Title: Cavia porcellus Uncharacterized protein (SPCS2)

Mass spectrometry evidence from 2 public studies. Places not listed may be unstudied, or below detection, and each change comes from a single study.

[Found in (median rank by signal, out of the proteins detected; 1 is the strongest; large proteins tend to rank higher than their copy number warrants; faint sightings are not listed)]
choroid  rank 1900 of 6700 (1 study)
sclera  rank 2100 of 6100 (1 study)
retina  rank 3000 of 6600 (1 study)

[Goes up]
left ventricle free wall of guinea pig hearts | aortic constriction plus isoproterenol heart failure vs sham control | 1.4× (n=4)